# Homo sapiens RNF24 (RING finger protein 24)

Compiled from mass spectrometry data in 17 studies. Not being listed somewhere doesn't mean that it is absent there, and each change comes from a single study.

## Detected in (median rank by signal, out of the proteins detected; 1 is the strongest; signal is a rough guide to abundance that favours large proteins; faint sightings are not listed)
• 1321N1 cells: #5100 of 11000 (1 study)
• PC-3 cells: #6200 of 9000 (1 study)
• Huh7 cells: #7500 of 11000 (1 study)

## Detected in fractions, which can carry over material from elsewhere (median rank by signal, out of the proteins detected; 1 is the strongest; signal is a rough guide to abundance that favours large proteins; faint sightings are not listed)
• myoblasts, membranes: #660 of 3000 (1 study)
• MRC-5 cells, membranes: #690 of 2800 (1 study)

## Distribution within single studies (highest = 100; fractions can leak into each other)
• COG-LL-317 cells 100, 697 cells 60, DND-41 cells 52, MOLT-13 cells 35, down to CCRF-SB cells 14
• fractions of MDA-MB-231 cells: small extracellular vesicles 100, blebbisomes 58, large extracellular vesicles 30, motile vesicles 29

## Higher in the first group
• WEHI-092 (10 µM, 6 h) vs DMSO, in human DLD-1 colorectal cancer cells: quantified only in WEHI-092 6 h (n=5)
• WEHI-092 (6 h) vs DMSO, in human DLD-1 colorectal adenocarcinoma cells: quantified only in WEHI-092 6 h (n=5)
• RSL3 vs vehicle (DMSO), in human HT-1080 fibrosarcoma cells: 1.4× (n=3)
• 10 mM FAC vs untreated, in human Huh7 hepatoma cells: 3.8× (n=4)
• 1 mM FAC with copper vs untreated, in human Huh7 hepatoma cells: 1.9× (n=4)
• 10 mM FAC with copper vs untreated, in human Huh7 hepatoma cells: 3.9× (n=4)
• serum starvation (0.01% FBS, 1 day) vs complete medium, in proliferative early-passage human IMR90 lung fibroblasts: 1.9× (n=3)
• day 3 of neuronal differentiation vs undifferentiated iPSCs, in human KOLF2.1J iPSCs differentiated into neurons in culture: quantified only in day 3 (n=5)
• day 7 of neuronal differentiation vs undifferentiated iPSCs, in human KOLF2.1J iPSCs differentiated into neurons in culture: quantified only in day 7 (n=5)
• day 10 of neuronal differentiation vs undifferentiated iPSCs, in human KOLF2.1J iPSCs differentiated into neurons in culture: quantified only in day 10 (n=5)
• day 14 of neuronal differentiation vs undifferentiated iPSCs, in human KOLF2.1J iPSCs differentiated into neurons in culture: quantified only in day 14 (n=5); this study has 2 more such comparisons
• chronic BRAF-inhibitor resistant vs parental, both DMSO-treated, in human K029A melanoma cells: 3.7× (n=3)
• MYLIP knockdown vs non-targeting control, in lysosomes isolated by Lyso-IP from human K562 CRISPRi cells (total lysosomal extract): 1.7× (n=3)
• ATP6V1E1 knockdown vs non-targeting control, in lysosomes isolated by Lyso-IP from human K562 CRISPRi cells (total lysosomal extract): 2.6× (n=3)
• differentiation for 10 days vs undifferentiated, wild type, in human SH-SY5Y neuroblastoma cells: quantified only in WT differentiated 10 (n=3)
• DOT1L inhibitor plus EZH2 inhibitor vs DMSO, in human SU-DHL-6 diffuse large B cell lymphoma cells: 1.6× (n=4)
• chloroquine vs untreated, in small extracellular vesicles from human triple-negative breast cancer cells: 2× (n=3)
• chloroquine vs untreated, both in MAP1LC3B knockout, in small extracellular vesicles from human triple-negative breast cancer cells: 1.7× (n=2)

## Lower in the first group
• LPS (24 h) vs untreated, in differentiated polarized monolayers of human ARPE-19 cells: 1.3× (n=3)
• polychromatophilic stage vs late basophilic stage, in FACS-sorted erythroid cells from in vitro differentiation of human CD34+ hematopoietic stem and progenitor cells: 2.3× (n=4)
• pitavastatin plus GGPP vs pitavastatin alone, in BRAF-inhibitor resistant cells, in human K029A melanoma cells: 1.4× (n=3)

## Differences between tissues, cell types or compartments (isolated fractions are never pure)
• MoVes vs small EVs, in extracellular vesicles from human MDA-MB-231 breast cancer cells: 3.2× lower (n=3)